Urine lipids in human Alport syndrome compared with diabetic kidney disease (negative-ion LC-MS)

Alport syndrome is an inherited type IV collagen disorder (COL4A3, COL4A4 or COL4A5) that damages the glomerular basement membrane. Diabetic kidney disease is kidney injury caused by diabetes. Urine from patients with autosomal dominant or X-linked Alport syndrome was compared with urine from patients with biopsy-proven diabetic kidney disease, using reversed-phase liquid chromatography and time-of-flight mass spectrometry in negative ion mode.

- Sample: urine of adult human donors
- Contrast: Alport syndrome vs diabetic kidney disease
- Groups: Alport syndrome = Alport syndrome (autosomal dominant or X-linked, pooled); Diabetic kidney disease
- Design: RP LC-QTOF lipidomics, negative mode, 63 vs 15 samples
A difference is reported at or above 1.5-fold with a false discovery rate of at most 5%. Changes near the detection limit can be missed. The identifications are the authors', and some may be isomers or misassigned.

Of 86 compounds tested, none was higher and 17 lower in “Alport syndrome” than in “Diabetic kidney disease”.

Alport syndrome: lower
compound	factor
PC 36:4	8.6-fold
PC O-16:1;O_20:4	8.4-fold
PC 18:1_20:4	7.4-fold
PC 16:0_20:3	7.2-fold
PC 16:1_20:2	7.2-fold
PC 18:0_20:4	6.7-fold
PC 16:0_22:6	6.2-fold
PC O-18:0_18:3;O	5.6-fold
PC 34:2	5-fold
PC 34:1	4.2-fold
PC O-18:1_16:1;O	4.1-fold
PC 20:2_20:4	3.6-fold
PC O-38:5	3.3-fold
SM 36:2;O2	3.3-fold
SM 36:1;O2	2.9-fold
LPC 16:0	2.5-fold
SM 34:1;O2	1.9-fold

Every differing lipid was lower in Alport urine than in diabetic kidney disease urine. They are mainly phosphatidylcholines, with several sphingomyelins and LPC 16:0, the lipids typical of lipoprotein surfaces. Diabetes alters circulating lipids in its own right, so part of the difference may come from the diabetic state rather than from the kidney lesion.